## Proteome of piglet jejunum infected with porcine epidemic diarrhea virus (rows 1–313 of 1253)

Whole jejunum was collected from young piglets a few days after oral infection with porcine epidemic diarrhea virus, with no monolaurin given. PEDV is a coronavirus that infects and kills the absorptive cells lining the small-intestinal villi, which shortens the villi and causes diarrhea. Proteins were quantified by label-free mass spectrometry.

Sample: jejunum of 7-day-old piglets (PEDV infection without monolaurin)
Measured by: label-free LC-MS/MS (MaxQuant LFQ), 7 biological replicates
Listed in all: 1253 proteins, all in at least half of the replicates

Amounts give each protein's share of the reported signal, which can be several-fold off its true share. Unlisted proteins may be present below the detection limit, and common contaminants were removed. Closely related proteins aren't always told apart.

ACTB, Actin, cytoplasmic 1: 85000 ppm
ALB, Albumin: 57000 ppm
MYH11, Myosin-11: 33000 ppm
HBB, Hemoglobin subunit beta: 31000 ppm
ACTA1, Actin, alpha skeletal muscle: 30000 ppm
HBA, Hemoglobin subunit alpha: 23000 ppm
EEF1A1, Eukaryotic translation elongation factor 1 alpha 1: 16000 ppm
TUBA1B, Tubulin alpha-1B chain: 16000 ppm
FLNA, Filamin A: 14000 ppm
HSPA8, Heat shock protein family A (Hsp70) member 8: 13000 ppm
HSP90AB1, Heat shock protein 90 alpha family class B member 1: 12000 ppm
HSP90B1, Endoplasmin: 11000 ppm
GAPDH, Glyceraldehyde-3-phosphate dehydrogenase: 9400 ppm
PFN1, Profilin: 8600 ppm
CKB, Creatine kinase B-type: 8400 ppm
TUBB4B, Tubulin beta chain: 8200 ppm
YWHAZ, Tyrosine 3-monooxygenase/tryptophan 5-monooxygenase activation protein zeta: 8000 ppm
HSP90AA1, Heat shock protein HSP 90-alpha: 7900 ppm
HSPA5, Endoplasmic reticulum chaperone BIP: 7900 ppm
EEF2PE=1SV=1, Elongation factor 2: 7800 ppm
CFL1, Cofilin-1: 7600 ppm
PPIA, Peptidyl-prolyl cis-trans isomerase A: 7400 ppm
ENO1, Enolase: 7200 ppm
HSPD1PE=1SV=3, 60 kDa heat shock protein, mitochondrial: 7100 ppm
CLTC, Clathrin heavy chain: 7000 ppm
TPM1, Tropomyosin alpha-4 chain: 6700 ppm
MYL9, Myosin regulatory light polypeptide 9: 6000 ppm
PDIA3, Protein disulfide-isomerase: 6000 ppm
ATP5F1B, ATP synthase subunit beta: 5800 ppm
YWHAE, 14-3-3 protein epsilon: 5600 ppm
TUBB, Tubulin beta chain: 5500 ppm
ANXA5, Annexin: 5200 ppm
KRT8, Keratin, type II cytoskeletal 8: 5200 ppm
VIM, Vimentin: 5200 ppm
P4HB, Protein disulfide-isomerase: 5000 ppm
CALR, Calreticulin: 4100 ppm
VCP, Transitional endoplasmic reticulum ATPase: 3900 ppm
GSTP1, Glutathione S-transferase P: 3900 ppm
AHSG, Alpha-2-HS-glycoprotein: 3900 ppm
MDH2, Malate dehydrogenase, mitochondrial: 3800 ppm
TPM2, Tropomyosin 2: 3700 ppm
VCL, Vinculin: 3600 ppm
PRDX1, Peroxiredoxin-1: 3600 ppm
ANXA2, Annexin A2: 3600 ppm
TLN1, Talin-1: 3400 ppm
PDIA4, Protein disulfide-isomerase: 3400 ppm
MYL6, Myosin light polypeptide 6: 3300 ppm
HNRNPA2B1, Heterogeneous nuclear ribonucleoproteins A2/B1: 3300 ppm
ACTN4, F-actin cross-linking protein: 3300 ppm
ATP5F1A, ATP synthase F(1) complex subunit alpha, mitochondrial: 3200 ppm
ALDOA, Fructose-bisphosphate aldolase: 3000 ppm
TF, Serotransferrin: 3000 ppm
PGAM1, Phosphoglycerate mutase: 3000 ppm
LCP1, Lymphocyte cytosolic protein 1: 2800 ppm
PGK1, Phosphoglycerate kinase 1: 2800 ppm
EIF4A1, RNA helicase: 2800 ppm
HNRNPK, Heterogeneous nuclear ribonucleoprotein K: 2800 ppm
YWHAQ, Tyrosine 3-monooxygenase/tryptophan 5-monooxygenase activation protein theta: 2800 ppm
TPI1, Triosephosphate isomerase: 2800 ppm
C3, Complement C3: 2700 ppm
LYZPE=3SV=1, Lysozyme C-1: 2600 ppm
APOA1, Apolipoprotein A-I: 2500 ppm
CSRP1, Cysteine and glycine-rich protein 1: 2500 ppm
tkt, Transketolase: 2500 ppm
pdi-p5, Protein disulfide-isomerase A6: 2500 ppm
CNN1, Calponin-1: 2400 ppm
TAGLN2, Transgelin: 2400 ppm
LDHA, L-lactate dehydrogenase A chain: 2300 ppm
ALDH1A1, Aldehyde dehydrogenase 1A1: 2300 ppm
A0A287AE24, Ig-like domain-containing protein: 2300 ppm
FASN, Fatty acid synthase: 2300 ppm
GDI2, Rab GDP dissociation inhibitor beta: 2200 ppm
A0A287ATT2, Ig-like domain-containing protein: 2200 ppm
CNDP2, Cytosolic non-specific dipeptidase: 2200 ppm
ACTN1, F-actin cross-linking protein: 2200 ppm
ORM1, Alpha-1-acid glycoprotein: 2100 ppm
ALDH9A1, 4-trimethylaminobutyraldehyde dehydrogenase: 2100 ppm
ANXA1, Annexin A1: 2100 ppm
EZR, Ezrin: 2100 ppm
NCL, Nucleolin: 2000 ppm
GPI, Glucose-6-phosphate isomerase: 2000 ppm
CALM2, Calmodulin 1: 2000 ppm
HNRNPA1, Heterogeneous nuclear ribonucleoprotein A1: 2000 ppm
IDH2, Isocitrate dehydrogenase [NADP], mitochondrial: 1900 ppm
DPYSL2, Dihydropyrimidinase-related protein 2: 1900 ppm
LDHB, L-lactate dehydrogenase B chain: 1900 ppm
MX1, Interferon-induced GTP-binding protein Mx1: 1900 ppm
HNRNPU, Heteroous nuclear ribonucleoprotein U: 1900 ppm
VIL1, Villin-1: 1900 ppm
STAT1, Signal transducer and activator of transcription 1: 1900 ppm
OAT, Ornithine aminotransferase: 1900 ppm
GFPT1, Glutamine--fructose-6-phosphate aminotransferase [isomerizing] 1: 1900 ppm
MYLK, Myosin light chain kinase, smooth muscle: 1900 ppm
YWHAB, Tyrosine 3-monooxygenase/tryptophan 5-monooxygenase activation protein beta: 1900 ppm
RPS5, Small ribosomal subunit protein uS7: 1900 ppm
HYOU1, Hypoxia up-regulated protein 1: 1800 ppm
HSPA1B/HSPA1A, Heat shock 70 kDa protein 1B: 1800 ppm
RPLP0, Large ribosomal subunit protein uL10: 1800 ppm
P01846, Ig lambda chain C region: 1800 ppm
PGD, 6-phosphogluconate dehydrogenase, decarboxylating: 1800 ppm
ATP1A1, Sodium/potassium-transporting ATPase subunit alpha-1: 1800 ppm
RPS7, 40S ribosomal protein S7: 1800 ppm
NPM1, Nucleophosmin: 1800 ppm
CCT2, T-complex protein 1 subunit beta: 1800 ppm
RPS3, Small ribosomal subunit protein uS3: 1800 ppm
ANXA6, Annexin: 1700 ppm
RPL3, Large ribosomal subunit protein uL3: 1700 ppm
CAP1, Adenylyl cyclase-associated protein: 1700 ppm
ANXA4, Annexin A4: 1700 ppm
RACK1, Small ribosomal subunit protein RACK1: 1700 ppm
HSPB1, Heat shock protein beta-1: 1600 ppm
LOC100158003, Tubulin alpha chain: 1600 ppm
UBA1PE=1SV=2, Ubiquitin-like modifier-activating enzyme 1: 1600 ppm
ACO2, Aconitate hydratase, mitochondrial: 1600 ppm
ARF4, ADP-ribosylation factor: 1500 ppm
LGALS1, Galectin-1: 1500 ppm
SOD1, Superoxide dismutase [Cu-Zn]: 1500 ppm
PPIB, Peptidyl-prolyl cis-trans isomerase: 1500 ppm
SPTAN1, Spectrin alpha, non-erythrocytic 1: 1500 ppm
EIF5A, Translation initiation factor 5A C-terminal domain-containing protein: 1500 ppm
HSPA9, Stress-70 protein, mitochondrial: 1400 ppm
DYNC1H1, Cytoplasmic dynein 1 heavy chain 1: 1400 ppm
RPS8, 40S ribosomal protein S8: 1400 ppm
ARHGDIA, Rho GDP-dissociation inhibitor 1: 1400 ppm
S100G, Protein S100-G: 1400 ppm
SPTBN1, Spectrin beta chain: 1400 ppm
HMGB1, High mobility group protein B1: 1400 ppm
EHD2, EH domain containing 2: 1400 ppm
CANX, Calnexin: 1400 ppm
ANPEP, Aminopeptidase N: 1300 ppm
LGALS2, Galectin: 1300 ppm
RRBP1, Ribosome-binding protein 1: 1300 ppm
RPN2, Dolichyl-diphosphooligosaccharide--protein glycosyltransferase subunit 2: 1300 ppm
RPLP2, Large ribosomal subunit protein P2: 1300 ppm
PSME1, Proteasome activator complex subunit 1: 1300 ppm
CCT6A, Chaperonin containing TCP1 subunit 6A: 1200 ppm
LTA4H, Leukotriene A(4) hydrolase: 1200 ppm
RPS12, Small ribosomal subunit protein eS12: 1200 ppm
PSME2, Proteasome activator complex subunit 2: 1200 ppm
RPN1, Dolichyl-diphosphooligosaccharide--protein glycosyltransferase subunit 1: 1200 ppm
AKR1A1, Aldo-keto reductase family 1 member A1: 1200 ppm
RPL18, Large ribosomal subunit protein eL18: 1200 ppm
RAN, GTP-binding nuclear protein Ran: 1200 ppm
RPS13, Small ribosomal subunit protein uS15: 1200 ppm
RPS2, Small ribosomal subunit protein uS5: 1200 ppm
KPNB1, Importin subunit beta-1: 1100 ppm
RPS4X, 40S ribosomal protein S4: 1100 ppm
CCT8, T-complex protein 1 subunit theta: 1100 ppm
EEF1G, Elongation factor 1-gamma: 1100 ppm
CCT3, T-complex protein 1 subunit gamma: 1100 ppm
RAB1A, Ras-related protein Rab-1A: 1100 ppm
ACTR3, Actin related protein 3: 1100 ppm
SET, SET nuclear proto-onco: 1100 ppm
PYGM, Alpha-1,4 glucan phosphorylase: 1100 ppm
PPP2R1A, Serine/threonine-protein phosphatase 2A 65 kDa regulatory subunit A alpha isoform: 1100 ppm
HNRNPD, Heteroous nuclear ribonucleoprotein D: 1100 ppm
HSPA4, Heat shock 70 kDa protein 4: 1100 ppm
SYNCRIP, Synaptotagmin binding cytoplasmic RNA interacting protein: 1100 ppm
ISG15, Ubiquitin-like protein ISG15: 1100 ppm
RPL8, Large ribosomal subunit protein uL2: 1100 ppm
RPSA, Small ribosomal subunit protein uS2: 1100 ppm
RPL12, Large ribosomal subunit protein uL11: 1000 ppm
OAS1, 2'-5'-oligoadenylate synthase 1: 1000 ppm
GANAB, Neutral alpha-glucosidase AB: 1000 ppm
MDH1, Malate dehydrogenase, cytoplasmic: 1000 ppm
RPL7, Large ribosomal subunit protein uL30: 1000 ppm
A0A287B9X9, Ig-like domain-containing protein: 1000 ppm
MTTP, Microsomal triglyceride transfer protein large subunit: 980 ppm
COPB1, Coatomer subunit beta: 970 ppm
TXN, Thioredoxin: 960 ppm
PABPC1, Polyadenylate-binding protein: 950 ppm
PRDX2, Peroxiredoxin-2: 950 ppm
ARF1, ADP-ribosylation factor: 940 ppm
LOC100517891PE=1SV=1, Pentraxin family member: 940 ppm
FABP1, Fatty acid-binding protein, liver: 930 ppm
SLC25A6, ADP/ATP translocase 3: 930 ppm
PTBP1, Polypyrimidine tract-binding protein 1: 930 ppm
RNH1, Ribonuclease inhibitor: 920 ppm
KRT20, Keratin, type I cytoskeletal 20: 920 ppm
CYCS, Cytochrome c: 920 ppm
IDH1, Isocitrate dehydrogenase [NADP]: 910 ppm
UBA52/UBC, Ubiquitin-ribosomal protein eL40 fusion protein: 910 ppm
MSN, Moesin: 910 ppm
CKM, Creatine kinase M-type: 900 ppm
WDR1, WD repeat-containing protein 1: 900 ppm
COPA, Coatomer subunit alpha: 890 ppm
DDX39B, Spliceosome RNA helicase DDX39B: 890 ppm
CDC42, Cell division control protein 42 homolog: 890 ppm
NME2, Nucleoside diphosphate kinase B: 890 ppm
HNRNPA3, Heterogeneous nuclear ribonucleoprotein A3: 880 ppm
RPL22, Large ribosomal subunit protein eL22: 880 ppm
SERPINB1, Leukocyte elastase inhibitor: 880 ppm
RPL5, Large ribosomal subunit protein uL18: 850 ppm
COPG1, Coatomer subunit gamma: 850 ppm
CCT7, T-complex protein 1 subunit eta: 840 ppm
RPL10A, Large ribosomal subunit protein uL1: 830 ppm
DPYSL3, Dihydropyrimidinase like 3: 820 ppm
GOT2, Aspartate aminotransferase, mitochondrial: 820 ppm
PFKP, ATP-dependent 6-phosphofructokinase: 820 ppm
PSMA4, Proteasome subunit alpha type: 820 ppm
EEF1D, Elongation factor 1-delta: 820 ppm
HSPE1, 10 kDa heat shock protein, mitochondrial: 810 ppm
RPS10, Small ribosomal subunit protein eS10: 810 ppm
RPL23, Large ribosomal subunit protein uL14: 810 ppm
PPP1CB, Serine/threonine-protein phosphatase PP1-beta catalytic subunit: 810 ppm
FLNB, Filamin B: 800 ppm
ATP2A2, Sarcoplasmic/endoplasmic reticulum calcium ATPase 2: 790 ppm
ANP32B, Acidic leucine-rich nuclear phosphoprotein 32 family member: 790 ppm
TCP1, T-complex protein 1 subunit alpha: 790 ppm
AP1B1, AP complex subunit beta: 780 ppm
YWHAG, Tyrosine 3-monooxygenase/tryptophan 5-monooxygenase activation protein gamma: 780 ppm
GNB1, G protein subunit beta 1: 780 ppm
HADHA, Trifunctional enzyme subunit alpha, mitochondrial: 780 ppm
CKMT1, Creatine kinase U-type, mitochondrial: 780 ppm
RPL30, Large ribosomal subunit protein eL30: 770 ppm
PGM2, Phosphoglucomutase 2: 770 ppm
GLUD1, Glutamate dehydrogenase: 760 ppm
PRDX4, thioredoxin-dependent peroxiredoxin: 760 ppm
ST13, ST13 Hsp70 interacting protein: 760 ppm
IPO5, Importin-5: 750 ppm
APOA4, Apolipoprotein A-IV: 750 ppm
PCBP2, Poly(rC) binding protein 2: 750 ppm
ATOX1, Copper transport protein ATOX1: 740 ppm
RPS15A, Small ribosomal subunit protein uS8: 740 ppm
CCT5, T-complex protein 1 subunit epsilon: 740 ppm
EEF1B, Elongation factor 1-beta: 730 ppm
RPL4, Large ribosomal subunit protein uL4: 730 ppm
PARK7, Parkinson disease protein 7 homolog: 720 ppm
FHL1, Four and a half LIM domains protein 1: 720 ppm
SFPQ, Splicing factor proline and glutamine rich: 720 ppm
FCN2, Ficolin-2: 720 ppm
HNRNPH2, Heterogeneous nuclear ribonucleoprotein H2: 720 ppm
PPA1, inorganic diphosphatase: 720 ppm
ALDH2, Aldehyde dehydrogenase, mitochondrial: 710 ppm
CALD1, Caldesmon 1: 710 ppm
CAPZB, F-actin-capping protein subunit beta: 710 ppm
HNRNPM, Heteroous nuclear ribonucleoprotein M: 710 ppm
TXNDC5, Thioredoxin domain-containing protein 5: 710 ppm
RPS26, Small ribosomal subunit protein eS26: 710 ppm
AHCY, Adenosylhomocysteinase: 700 ppm
FCGBP, VWFD domain-containing protein: 690 ppm
LOC100156325, Serpin domain-containing protein: 690 ppm
RPL7A, 60S ribosomal protein L7a: 690 ppm
RPL6, Large ribosomal subunit protein eL6: 690 ppm
RPS6, 40S ribosomal protein S6: 690 ppm
TPT1, Translationally-controlled tumor protein: 680 ppm
YWHAH, Tyrosine 3-monooxygenase/tryptophan 5-monooxygenase activation protein eta: 670 ppm
COMT, Catechol O-methyltransferase: 670 ppm
FH, Fumarate hydratase, mitochondrial: 670 ppm
ECHS1, Enoyl-CoA hydratase, mitochondrial: 660 ppm
STMN1, Stathmin: 660 ppm
DHX9, ATP-dependent RNA helicase A: 650 ppm
RAB11A, Ras-related protein Rab-11A: 650 ppm
H2BC5, Histone H2B: 640 ppm
RPL13, 60S ribosomal protein L13: 640 ppm
ETFA, Electron transfer flavoprotein subunit alpha: 640 ppm
SERPINB6, Serpin B6: 630 ppm
SUCLG2, Succinate--CoA ligase [GDP-forming] subunit beta, mitochondrial: 630 ppm
HNRNPH1, Heteroous nuclear ribonucleoprotein H1: 620 ppm
XPO5, Exportin-5: 610 ppm
TARS1, threonine--tRNA ligase: 600 ppm
GALE, UDP-glucose 4-epimerase: 600 ppm
DHRS11, Dehydrogenase/reductase SDR family member 11: 600 ppm
ARCN1, Coatomer subunit delta: 600 ppm
RHOA, Ras homolog family member A: 590 ppm
LAP3, Cytosol aminopeptidase: 590 ppm
GSN, Gelsolin: 590 ppm
RAB7A, Ras-related protein Rab-7a: 590 ppm
PGM5, Phosphoglucomutase 5: 590 ppm
ACTR2PE=1SV=1, Actin-related protein 2: 590 ppm
ITIH4, Inter-alpha-trypsin inhibitor heavy chain 4: 580 ppm
GSTO1, Glutathione S-transferase omega-1: 580 ppm
UGT1A6, UDP-glucuronosyltransferase: 580 ppm
S100A11, Protein S100-A11: 570 ppm
TALDO1, Transaldolase: 570 ppm
VPS35, Vacuolar protein sorting-associated protein 35: 570 ppm
RPL9, Large ribosomal subunit protein uL6: 560 ppm
CS, Citrate synthase, mitochondrial: 560 ppm
MVP, Major vault protein: 560 ppm
COPB2, Coatomer subunit beta': 560 ppm
FERMT2, FERM domain containing kindlin 2: 550 ppm
RPL27, Large ribosomal subunit protein eL27: 550 ppm
LOC100520329, Amine oxidase: 550 ppm
CAND1, Cullin associated and neddylation dissociated 1: 550 ppm
FKBP4, peptidylprolyl isomerase: 550 ppm
RPS9, Small ribosomal subunit protein uS4: 550 ppm
DDX17, RNA helicase: 550 ppm
PSMA6, Proteasome subunit alpha type: 550 ppm
CFB, Complement factor B: 550 ppm
ASNS, Asparagine synthetase [glutamine-hydrolyzing]: 540 ppm
UGDH, UDP-glucose 6-dehydrogenase: 540 ppm
RPL14, Large ribosomal subunit protein eL14: 540 ppm
HNRNPAB, Heterogeneous nuclear ribonucleoprotein A/B: 540 ppm
SOD2, Superoxide dismutase: 540 ppm
TKFC, Triokinase/FMN cyclase: 530 ppm
CAPZA1, F-actin-capping protein subunit alpha-1: 530 ppm
RSU1, Ras suppressor protein 1: 530 ppm
PTGES3, Prostaglandin E synthase 3: 530 ppm
HSPH1, Heat shock protein 105 kDa: 530 ppm
RPS24, 40S ribosomal protein S24: 530 ppm
TUFM, Elongation factor Tu: 520 ppm
HP, Haptoglobin: 520 ppm
GLRX, Glutaredoxin-1: 520 ppm
PA2G4, Proliferation-associated 2G4: 520 ppm
ITGB1, Integrin beta-1: 520 ppm
PSMA7, Proteasome subunit alpha type: 510 ppm
CAT, Catalase: 510 ppm
DBI, Acyl-CoA-binding protein: 510 ppm
SEPTIN2, Septin-2: 500 ppm
SSB, Lupus La protein: 500 ppm
RPL15, Large ribosomal subunit protein eL15: 500 ppm
HPX, Hemopexin: 500 ppm
RPS19, Small ribosomal subunit protein eS19: 490 ppm

The top of the list is dominated by cytoskeletal, chaperone and smooth-muscle proteins together with albumin and haemoglobin. Absorptive enterocyte markers such as FABP1 are much less prominent, as expected after loss of villus cells. Serum proteins such as alpha-2-HS-glycoprotein also appear among the abundant proteins, which points to blood and plasma in the infected tissue.